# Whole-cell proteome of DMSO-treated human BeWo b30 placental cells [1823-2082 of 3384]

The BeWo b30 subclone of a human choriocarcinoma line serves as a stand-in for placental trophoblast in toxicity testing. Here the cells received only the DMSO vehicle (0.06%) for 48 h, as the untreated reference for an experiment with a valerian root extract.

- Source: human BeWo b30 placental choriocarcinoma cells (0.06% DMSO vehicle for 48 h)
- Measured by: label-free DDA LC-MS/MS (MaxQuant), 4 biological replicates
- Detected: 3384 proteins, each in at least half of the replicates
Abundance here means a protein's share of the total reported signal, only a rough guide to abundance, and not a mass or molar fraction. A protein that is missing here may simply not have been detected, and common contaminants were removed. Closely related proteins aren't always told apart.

Syntaxin-3 (STX3) [Q13277]: 32 ppm; Valine--tRNA ligase (VARS1) [P26640]: 32 ppm; ADP-ribosylhydrolase ARH3 (ADPRS) [Q9NX46]: 32 ppm; TOX high mobility group box family member 4 (TOX4) [O94842]: 32 ppm; Diphosphoinositol polyphosphate phosphohydrolase 2 (NUDT4) [Q9NZJ9]: 32 ppm; Protein PALS1 (PALS1) [Q8N3R9]: 32 ppm; Coiled-coil domain-containing protein 85C (CCDC85C) [A6NKD9]: 32 ppm; Disintegrin and metalloproteinase domain-containing protein 17 (ADAM17) [P78536]: 32 ppm; DNA replication complex GINS protein SLD5 (GINS4) [Q9BRT9]: 31 ppm; Glutathione S-transferase omega-1 (GSTO1) [P78417]: 31 ppm; Peptidyl-prolyl cis-trans isomerase FKBP8 (FKBP8) [Q14318]: 31 ppm; BRISC and BRCA1-A complex member 1 (BABAM1) [Q9NWV8]: 31 ppm; Phosphatidylinositol transfer protein alpha isoform (PITPNA) [Q00169]: 31 ppm; Acyl-CoA-binding domain-containing protein 6 (ACBD6) [Q9BR61]: 31 ppm; Ras-related protein Rab-5C (RAB5C) [P51148]: 31 ppm; M-phase phosphoprotein 6 (MPHOSPH6) [Q99547]: 31 ppm; DnaJ homolog subfamily B member 12 (DNAJB12) [Q9NXW2]: 31 ppm; Ribosomal RNA processing protein 1 homolog A (RRP1) [P56182]: 31 ppm; LIM and senescent cell antigen-like-containing domain protein 1 (LIMS1) [P48059]: 31 ppm; Integrin beta-5 (ITGB5) [P18084]: 31 ppm; Acidic leucine-rich nuclear phosphoprotein 32 family member B (ANP32B) [Q92688]: 31 ppm; Phosphomevalonate kinase (PMVK) [Q15126]: 31 ppm; Small ribosomal subunit protein uS4 (RPS9) [P46781]: 31 ppm.
Myosin phosphatase Rho-interacting protein (MPRIP) [Q6WCQ1]: 31 ppm; Deoxyhypusine hydroxylase (DOHH) [Q9BU89]: 31 ppm; Double-strand break repair protein MRE11 (MRE11) [P49959]: 31 ppm; Endothelin-converting enzyme 1 (ECE1) [P42892]: 30 ppm; Vacuolar protein sorting-associated protein 29 (VPS29) [Q9UBQ0]: 30 ppm; Lysosomal alpha-glucosidase (GAA) [P10253]: 30 ppm; Kinetochore-associated protein NSL1 homolog (NSL1) [Q96IY1]: 30 ppm; UDP-glucose:glycoprotein glucosyltransferase 1 (UGGT1) [Q9NYU2]: 30 ppm; NADH dehydrogenase [ubiquinone] 1 beta subcomplex subunit 1 (NDUFB1) [O75438]: 30 ppm; Small nuclear ribonucleoprotein F (SNRPF) [P62306]: 30 ppm; Protein CUSTOS (CUSTOS) [Q96C57]: 30 ppm; Hippocalcin-like protein 1 (HPCAL1) [P37235]: 30 ppm; Nuclear receptor corepressor 2 (NCOR2) [Q9Y618]: 30 ppm; Large ribosomal subunit protein mL40 (MRPL40) [Q9NQ50]: 30 ppm; Ribosome biogenesis protein WDR12 (WDR12) [Q9GZL7]: 30 ppm; Selenoprotein F (SELENOF) [O60613]: 30 ppm; Haloacid dehalogenase-like hydrolase domain-containing 5 (HDHD5) [Q9BXW7]: 30 ppm; Transcription factor AP-2 gamma (TFAP2C) [Q92754]: 30 ppm; NIF3-like protein 1 (NIF3L1) [Q9GZT8]: 30 ppm; COP9 signalosome complex subunit 7b (COPS7B) [Q9H9Q2]: 30 ppm; Glutamine--fructose-6-phosphate aminotransferase [isomerizing] 1 (GFPT1) [Q06210]: 30 ppm; Transcription factor 20 (TCF20) [Q9UGU0]: 30 ppm; Protein FAM177A1 (FAM177A1) [Q8N128]: 30 ppm.
Delta(14)-sterol reductase LBR (LBR) [Q14739]: 30 ppm; TBC1 domain family member 5 (TBC1D5) [Q92609]: 29 ppm; Importin-7 (IPO7) [O95373]: 29 ppm; Mitochondrial-processing peptidase subunit beta (PMPCB) [O75439]: 29 ppm; Thymidylate synthase (TYMS) [P04818]: 29 ppm; Matrix-remodeling-associated protein 7 (MXRA7) [P84157]: 29 ppm; RuvB-like 2 (RUVBL2) [Q9Y230]: 29 ppm; Cytochrome b-c1 complex subunit 2, mitochondrial (UQCRC2) [P22695]: 29 ppm; Large ribosomal subunit protein uL29m (MRPL47) [Q9HD33]: 29 ppm; F-BAR domain only protein 2 (FCHO2) [Q0JRZ9]: 29 ppm; Serum response factor-binding protein 1 (SRFBP1) [Q8NEF9]: 29 ppm; NXPE family member 2 (NXPE2) [Q96DL1]: 29 ppm; CLK4-associating serine/arginine rich protein (CLASRP) [Q8N2M8]: 29 ppm; Nucleoporin p54 (NUP54) [Q7Z3B4]: 29 ppm; Cytospin-A (SPECC1L) [Q69YQ0]: 29 ppm; CREB-regulated transcription coactivator 3 (CRTC3) [Q6UUV7]: 29 ppm; Msx2-interacting protein (SPEN) [Q96T58]: 29 ppm; Cleavage stimulation factor subunit 2 tau variant (CSTF2T) [Q9H0L4]: 29 ppm; Tripeptidyl-peptidase 1 (TPP1) [O14773]: 29 ppm; SUMO-activating enzyme subunit 2 (UBA2) [Q9UBT2]: 29 ppm; Ribosomal protein eS27-like (RPS27L) [Q71UM5]: 29 ppm; Polyamine-modulated factor 1 (PMF1) [Q6P1K2]: 29 ppm; Isoleucine--tRNA ligase, mitochondrial (IARS2) [Q9NSE4]: 29 ppm.
Survival motor neuron protein (SMN1) [Q16637]: 29 ppm; Ribonuclease H2 subunit C (RNASEH2C) [Q8TDP1]: 29 ppm; E3 ubiquitin-protein ligase RBX1 (RBX1) [P62877]: 29 ppm; NEDD8-activating enzyme E1 regulatory subunit (NAE1) [Q13564]: 29 ppm; Protein canopy homolog 4 (CNPY4) [Q8N129]: 29 ppm; Kunitz-type protease inhibitor 2 (SPINT2) [O43291]: 29 ppm; Protein CREG1 (CREG1) [O75629]: 28 ppm; Regulator of nonsense transcripts 3B (UPF3B) [Q9BZI7]: 28 ppm; Transcriptional activator protein Pur-alpha (PURA) [Q00577]: 28 ppm; Ankyrin repeat domain-containing protein SOWAHC (SOWAHC) [Q53LP3]: 28 ppm; Structural maintenance of chromosomes protein 2 (SMC2) [O95347]: 28 ppm; Large ribosomal subunit protein uL13m (MRPL13) [Q9BYD1]: 28 ppm; NADH dehydrogenase [ubiquinone] 1 beta subcomplex subunit 4 (NDUFB4) [O95168]: 28 ppm; Sodium-dependent multivitamin transporter (SLC5A6) [Q9Y289]: 28 ppm; Tumor necrosis factor alpha-induced protein 8 (TNFAIP8) [O95379]: 28 ppm; Actin-related protein 2/3 complex subunit 5-like protein (ARPC5L) [Q9BPX5]: 28 ppm; Signal peptidase complex subunit 2 (SPCS2) [Q15005]: 28 ppm; Centrin-3 (CETN3) [O15182]: 28 ppm; Ubiquitin-conjugating enzyme E2 Z (UBE2Z) [Q9H832]: 28 ppm; Non-structural maintenance of chromosomes element 3 homolog (NSMCE3) [Q96MG7]: 28 ppm; Guanidinoacetate N-methyltransferase (GAMT) [Q14353]: 28 ppm; Multivesicular body subunit 12A (MVB12A) [Q96EY5]: 28 ppm; Dual specificity protein phosphatase 3 (DUSP3) [P51452]: 28 ppm.
La-related protein 7 (LARP7) [Q4G0J3]: 28 ppm; Eukaryotic peptide chain release factor subunit 1 (ETF1) [P62495]: 28 ppm; Interferon regulatory factor 2-binding protein 1 (IRF2BP1) [Q8IU81]: 28 ppm; Transcription elongation factor SPT5 (SUPT5H) [O00267]: 27 ppm; GA-binding protein subunit beta-1 (GABPB1) [Q06547]: 27 ppm; Serine/Arginine-related protein 53 (RSRC1) [Q96IZ7]: 27 ppm; Guanine nucleotide-binding protein G(s) subunit alpha isoforms short (GNAS) [P63092]: 27 ppm; Ubiquitin recognition factor in ER-associated degradation protein 1 (UFD1) [Q92890]: 27 ppm; Small kinetochore-associated protein (KNSTRN) [Q9Y448]: 27 ppm; Cysteine desulfurase (NFS1) [Q9Y697]: 27 ppm; Alpha-centractin (ACTR1A) [P61163]: 27 ppm; Potassium-transporting ATPase alpha chain 2 (ATP12A) [P54707]: 27 ppm; SEC23-interacting protein (SEC23IP) [Q9Y6Y8]: 27 ppm; AT-rich interactive domain-containing protein 3B (ARID3B) [Q8IVW6]: 27 ppm; eIF5-mimic protein 1 (BZW2) [Q9Y6E2]: 27 ppm; CDC42 small effector protein 2 (CDC42SE2) [Q9NRR3]: 27 ppm; Nuclear pore complex protein Nup93 (NUP93) [Q8N1F7]: 27 ppm; Mitotic spindle assembly checkpoint protein MAD1 (MAD1L1) [Q9Y6D9]: 27 ppm; Serine/threonine-protein phosphatase PP1-beta catalytic subunit (PPP1CB) [P62140]: 27 ppm; Prohibitin-2 (PHB2) [Q99623]: 27 ppm; Chromatin modification-related protein MEAF6 (MEAF6) [Q9HAF1]: 27 ppm; Mediator of RNA polymerase II transcription subunit 8 (MED8) [Q96G25]: 27 ppm; Replication factor C subunit 2 (RFC2) [P35250]: 27 ppm.
Protein SSXT (SS18) [Q15532]: 27 ppm; CTTNBP2 N-terminal-like protein (CTTNBP2NL) [Q9P2B4]: 27 ppm; PCNA-associated factor (PCLAF) [Q15004]: 27 ppm; Vacuolar ATPase assembly protein VMA22 (VMA22) [Q96NT0]: 26 ppm; MAP7 domain-containing protein 1 (MAP7D1) [Q3KQU3]: 26 ppm; Gamma-glutamyl hydrolase (GGH) [Q92820]: 26 ppm; GA-binding protein alpha chain (GABPA) [Q06546]: 26 ppm; Eukaryotic translation initiation factor 3 subunit M (EIF3M) [Q7L2H7]: 26 ppm; E3 ubiquitin-protein ligase UBR4 (UBR4) [Q5T4S7]: 26 ppm; Pre-rRNA-processing protein TSR2 homolog (TSR2) [Q969E8]: 26 ppm; Kinesin heavy chain isoform 5C (KIF5C) [O60282]: 26 ppm; Zinc finger MYM-type protein 3 (ZMYM3) [Q14202]: 26 ppm; Small ribosomal subunit protein mS25 (MRPS25) [P82663]: 26 ppm; Heat shock 70 kDa protein 14 (HSPA14) [Q0VDF9]: 26 ppm; Histone deacetylase 2 (HDAC2) [Q92769]: 26 ppm; Microtubule-associated protein 1 light chain 3 beta (MAP1LC3B) [Q9GZQ8]: 26 ppm; SLC35A4 upstream open reading frame protein (SLC35A4) [L0R6Q1]: 26 ppm; C-terminal-binding protein 1 (CTBP1) [Q13363]: 26 ppm; Alpha-globin transcription factor CP2 (TFCP2) [Q12800]: 26 ppm; Small ribosomal subunit protein mS34 (MRPS34) [P82930]: 26 ppm; CTD small phosphatase-like protein 2 (CTDSPL2) [Q05D32]: 26 ppm; Receptor expression-enhancing protein 5 (REEP5) [Q00765]: 26 ppm; 6-phosphogluconate dehydrogenase, decarboxylating (PGD) [P52209]: 26 ppm.
Coiled-coil domain-containing protein 97 (CCDC97) [Q96F63]: 26 ppm; Forkhead box protein K1 (FOXK1) [P85037]: 26 ppm; MORF4 family-associated protein 1 (MRFAP1) [Q9Y605]: 26 ppm; Helicase SRCAP (SRCAP) [Q6ZRS2]: 26 ppm; Single-stranded DNA-binding protein 3 (SSBP3) [Q9BWW4]: 26 ppm; Mediator of RNA polymerase II transcription subunit 30 (MED30) [Q96HR3]: 26 ppm; FK506-binding protein 15 (FKBP15) [Q5T1M5]: 26 ppm; Outer kinetochore KNL1 complex subunit ZWINT (ZWINT) [O95229]: 26 ppm; Phosphoserine phosphatase (PSPH) [P78330]: 26 ppm; Acyl-coenzyme A thioesterase 13 (ACOT13) [Q9NPJ3]: 26 ppm; Guanylate kinase (GUK1) [Q16774]: 25 ppm; 7SK snRNA methylphosphate capping enzyme (MEPCE) [Q7L2J0]: 25 ppm; Actin-related protein 2 (ACTR2) [P61160]: 25 ppm; Fibulin-1 (FBLN1) [P23142]: 25 ppm; Large ribosomal subunit protein eL27 (RPL27) [P61353]: 25 ppm; Leukocyte surface antigen CD47 (CD47) [Q08722]: 25 ppm; Corrinoid adenosyltransferase MMAB (MMAB) [Q96EY8]: 25 ppm; Protein Hook homolog 3 (HOOK3) [Q86VS8]: 25 ppm; Large ribosomal subunit protein uL23m (MRPL23) [Q16540]: 25 ppm; AP-1 complex subunit beta-1 (AP1B1) [Q10567]: 25 ppm; Charged multivesicular body protein 1b (CHMP1B) [Q7LBR1]: 25 ppm; Signal recognition particle subunit SRP72 (SRP72) [O76094]: 25 ppm; BUD13 homolog (BUD13) [Q9BRD0]: 25 ppm.
Coiled-coil domain-containing protein 9 (CCDC9) [Q9Y3X0]: 25 ppm; CGG triplet repeat-binding protein 1 (CGGBP1) [Q9UFW8]: 25 ppm; Rho-related GTP-binding protein RhoC (RHOC) [P08134]: 25 ppm; SNARE-associated protein Snapin (SNAPIN) [O95295]: 25 ppm; Equilibrative nucleoside transporter 1 (SLC29A1) [Q99808]: 25 ppm; DNA replication licensing factor MCM2 (MCM2) [P49736]: 25 ppm; Extended synaptotagmin-1 (ESYT1) [Q9BSJ8]: 24 ppm; ETS-related transcription factor Elf-1 (ELF1) [P32519]: 24 ppm; Unconventional myosin-Ie (MYO1E) [Q12965]: 24 ppm; Nucleolar protein 14 (NOP14) [P78316]: 24 ppm; Mediator of RNA polymerase II transcription subunit 10 (MED10) [Q9BTT4]: 24 ppm; Peptidyl-prolyl cis-trans isomerase-like 3 (PPIL3) [Q9H2H8]: 24 ppm; Zinc finger protein 519 (ZNF519) [Q8TB69]: 24 ppm; Zinc finger protein 318 (ZNF318) [Q5VUA4]: 24 ppm; THO complex subunit 2 (THOC2) [Q8NI27]: 24 ppm; Pleckstrin homology domain-containing family O member 2 (PLEKHO2) [Q8TD55]: 24 ppm; Sodium/potassium-transporting ATPase subunit beta-1 (ATP1B1) [P05026]: 24 ppm; Baculoviral IAP repeat-containing protein 5 (BIRC5) [O15392]: 24 ppm; ADP-ribosylation factor-like protein 6-interacting protein 4 (ARL6IP4) [Q66PJ3]: 24 ppm; Large ribosomal subunit protein eL38 (RPL38) [P63173]: 24 ppm; Hexokinase-2 (HK2) [P52789]: 24 ppm; MAGUK p55 subfamily member 7 (MPP7) [Q5T2T1]: 24 ppm; RNA-binding protein FXR1 (FXR1) [P51114]: 24 ppm.
COX assembly mitochondrial protein homolog (CMC1) [Q7Z7K0]: 24 ppm; UPF0669 protein C6orf120 (C6orf120) [Q7Z4R8]: 24 ppm; Procollagen galactosyltransferase 1 (COLGALT1) [Q8NBJ5]: 24 ppm; Tax1-binding protein 3 (TAX1BP3) [O14907]: 24 ppm; WD repeat-containing protein 55 (WDR55) [Q9H6Y2]: 24 ppm; U5 small nuclear ribonucleoprotein 40 kDa protein (SNRNP40) [Q96DI7]: 23 ppm; Alkaline phosphatase, tissue-nonspecific isozyme (ALPL) [P05186]: 23 ppm; WAS/WASL-interacting protein family member 2 (WIPF2) [Q8TF74]: 23 ppm; Prolyl 3-hydroxylase OGFOD1 (OGFOD1) [Q8N543]: 23 ppm; Transcription factor AP-4 (TFAP4) [Q01664]: 23 ppm; Nestin (NES) [P48681]: 23 ppm; H/ACA ribonucleoprotein complex subunit 1 (GAR1) [Q9NY12]: 23 ppm; Vesicle-trafficking protein SEC22b (SEC22B) [O75396]: 23 ppm; Mitochondrial import inner membrane translocase subunit TIM16 (PAM16) [Q9Y3D7]: 23 ppm; Ribosomal L1 domain-containing protein 1 (RSL1D1) [O76021]: 23 ppm; Wings apart-like protein homolog (WAPL) [Q7Z5K2]: 23 ppm; cAMP-dependent protein kinase inhibitor beta (PKIB) [Q9C010]: 23 ppm; Exportin-1 (XPO1) [O14980]: 23 ppm; Mitochondrial antiviral-signaling protein (MAVS) [Q7Z434]: 23 ppm; GRB2-associated-binding protein 1 (GAB1) [Q13480]: 23 ppm; Cell death regulator Aven (AVEN) [Q9NQS1]: 23 ppm; Ras-related C3 botulinum toxin substrate 1 (RAC1) [P63000]: 23 ppm; Syntaxin-17 (STX17) [P56962]: 23 ppm.
Nucleolar protein 8 (NOL8) [Q76FK4]: 23 ppm; WD repeat-containing protein 74 (WDR74) [Q6RFH5]: 23 ppm; Golgi resident protein GCP60 (ACBD3) [Q9H3P7]: 23 ppm; RNA exonuclease 4 (REXO4) [Q9GZR2]: 23 ppm; Ras-related protein Rab-5A (RAB5A) [P20339]: 23 ppm; Tubulin beta-3 chain (TUBB3) [Q13509]: 23 ppm; Serine/threonine-protein phosphatase PP1-alpha catalytic subunit (PPP1CA) [P62136]: 23 ppm; Ran-binding protein 9 (RANBP9) [Q96S59]: 23 ppm; PALM2-AKAP2 fusion protein (PALM2AKAP2) [Q9Y2D5]: 22 ppm; Large ribosomal subunit protein uL3 (RPL3) [P39023]: 22 ppm; Acyl-CoA-binding domain-containing protein 5 (ACBD5) [Q5T8D3]: 22 ppm; ATP-dependent 6-phosphofructokinase, platelet type (PFKP) [Q01813]: 22 ppm; Neurobeachin (NBEA) [Q8NFP9]: 22 ppm; Dr1-associated corepressor (DRAP1) [Q14919]: 22 ppm; Proline-serine-threonine phosphatase-interacting protein 2 (PSTPIP2) [Q9H939]: 22 ppm; Inositol-tetrakisphosphate 1-kinase (ITPK1) [Q13572]: 22 ppm; Kanadaptin (SLC4A1AP) [Q9BWU0]: 22 ppm; Histone H1.10 (H1-10) [Q92522]: 22 ppm; Gephyrin (GPHN) [Q9NQX3]: 22 ppm; Caveolae-associated protein 1 (CAVIN1) [Q6NZI2]: 22 ppm; Adipogenesis regulatory factor (ADIRF) [Q15847]: 22 ppm; Sterol O-acyltransferase 1 (SOAT1) [P35610]: 22 ppm; Activating signal cointegrator 1 (TRIP4) [Q15650]: 22 ppm.
Lipoamide acyltransferase component of branched-chain alpha-keto acid dehydrogenase complex, mitochondrial (DBT) [P11182]: 22 ppm; Protein S100-A16 (S100A16) [Q96FQ6]: 22 ppm; Small ribosomal subunit protein uS12 (RPS23) [P62266]: 22 ppm; Protein SAAL1 (SAAL1) [Q96ER3]: 22 ppm; Myeloid leukemia factor 2 (MLF2) [Q15773]: 22 ppm; Periodic tryptophan protein 2 homolog (PWP2) [Q15269]: 22 ppm; Trans-acting T-cell-specific transcription factor GATA-3 (GATA3) [P23771]: 22 ppm; Tight junction-associated protein 1 (TJAP1) [Q5JTD0]: 22 ppm; Nucleotide triphosphate diphosphatase NUDT15 (NUDT15) [Q9NV35]: 22 ppm; CLIP-associating protein 2 (CLASP2) [O75122]: 22 ppm; Eukaryotic translation initiation factor 4E-binding protein 2 (EIF4EBP2) [Q13542]: 22 ppm; NK-tumor recognition protein (NKTR) [P30414]: 22 ppm; Telomeric repeat-binding factor 2-interacting protein 1 (TERF2IP) [Q9NYB0]: 22 ppm; N(6)-adenosine-methyltransferase catalytic subunit METTL3 (METTL3) [Q86U44]: 22 ppm; Cyclin-T1 (CCNT1) [O60563]: 22 ppm; Secretory carrier-associated membrane protein 1 (SCAMP1) [O15126]: 22 ppm; Zinc finger protein-like 1 (ZFPL1) [O95159]: 22 ppm; M-phase phosphoprotein 8 (MPHOSPH8) [Q99549]: 22 ppm; DNA-directed RNA polymerase II subunit RPB4 (POLR2D) [O15514]: 21 ppm; Armadillo repeat-containing protein 6 (ARMC6) [Q6NXE6]: 21 ppm; Collagen alpha-2(IV) chain (COL4A2) [P08572]: 21 ppm; Cytochrome c oxidase copper chaperone (COX17) [Q14061]: 21 ppm; Ragulator complex protein LAMTOR3 (LAMTOR3) [Q9UHA4]: 21 ppm.
Sorting nexin-9 (SNX9) [Q9Y5X1]: 21 ppm; Inhibitor of growth protein 5 (ING5) [Q8WYH8]: 21 ppm; RNA polymerase II subunit A C-terminal domain phosphatase SSU72 (SSU72) [Q9NP77]: 21 ppm; Galactokinase (GALK1) [P51570]: 21 ppm; Large ribosomal subunit protein uL24 (RPL26) [P61254]: 21 ppm; Cytoplasmic dynein 1 heavy chain 1 (DYNC1H1) [Q14204]: 21 ppm; Protein FAM83B (FAM83B) [Q5T0W9]: 21 ppm.